Title: PC O-42:4

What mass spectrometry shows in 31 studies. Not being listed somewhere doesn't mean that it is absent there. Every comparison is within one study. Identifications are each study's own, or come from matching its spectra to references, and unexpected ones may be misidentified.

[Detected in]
- blood serum (Homo sapiens) — 4 studies
- blood plasma (Homo sapiens) — 4 studies
- blood plasma (Mus musculus) — 4 studies
- liver (Mus musculus) — 2 studies
- blood serum (Rattus norvegicus) — 2 studies
- blood plasma (Rattus norvegicus) — 2 studies
- blood serum (Bos taurus) — 1 study
- BT-549 cells (Homo sapiens) — 1 study
- 22Rv1 cells (Homo sapiens) — 1 study
- induced pluripotent stem cells (Homo sapiens) — 1 study
- pluripotent stem cells (Homo sapiens) — 1 study
- lung progenitor cells (Homo sapiens) — 1 study
- superior frontal grey matter (Homo sapiens) — 1 study
- superior frontal white matter (Homo sapiens) — 1 study
- superior parietal grey matter (Homo sapiens) — 1 study
- superior parietal white matter (Homo sapiens) — 1 study
- A375 cells (Homo sapiens) — 1 study
- MIA PaCa-2 cells (Homo sapiens) — 1 study
- blood (Homo sapiens) — 1 study
- HT-1080 cells (Homo sapiens) — 1 study
- brain (Mus musculus) — 1 study
- small intestine (Mus musculus) — 1 study
- blood serum (Mus musculus) — 1 study
- heart ventricle (Mus musculus) — 1 study
- mPDAC1 cells (Mus musculus) — 1 study
- pancreatic cancer cells (Mus musculus) — 1 study
- blood serum (Oncorhynchus mykiss) — 1 study

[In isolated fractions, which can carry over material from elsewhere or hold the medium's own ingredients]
- blood plasma, HDL (Homo sapiens) — 1 study

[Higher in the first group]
- LCT-MCT ketogenic diet vs control diet, in plasma of mice bearing WM3000 human melanoma xenografts: 1.7× (n=12)
- long-chain triglyceride ketogenic diet vs control diet, in plasma of mice bearing WM3311 human melanoma xenografts: 1.9× (n=10)
- LCT-MCT ketogenic diet vs control diet, in plasma of mice bearing WM3311 human melanoma xenografts: 2.1× (n=10)
- long-chain triglyceride ketogenic diet vs control diet, in plasma of mice bearing WM47 human melanoma xenografts: 1.9× (n=7)
- LCT-MCT ketogenic diet vs control diet, in plasma of mice bearing WM47 human melanoma xenografts: 2.2× (n=7)
- high-fat diet vs low-fat control diet, before meal, in blood plasma of rats fed a high-fat diet vs blood plasma of rats fed a low-fat control diet: 3.4× (n=10)
- high-fat diet vs low-fat control diet, after meal, in blood plasma of rats fed a high-fat diet vs blood plasma of rats fed a low-fat control diet: 3.3× (n=10)
- high fat diet vs control diet, in Chchd10 S55L mutant mice, in serum of 250-day-old female mice: 1.7× (n=6)

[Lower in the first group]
- alkylglycerol diet vs standard chow, in dilated cardiomyopathy, in blood plasma of 26-week-old male mice: 1.6× (n=8)
- lipid-depleted vs lipid-replete serum, in RPMI, in KrasG12D; Trp53-null mouse pancreatic ductal adenocarcinoma cells (mPDAC1) cultured in RPMI-1640: 2.3× (n=3)
- lipid-depleted vs lipid-replete serum, in TIFM, in KrasG12D; Trp53-null mouse pancreatic ductal adenocarcinoma cells (mPDAC1) cultured in TIFM: 1.6× (n=3)
- Fads2 knockout vs wild type, in small intestine of 8-10 week old male C57BL/6J mice: 4× (n=3)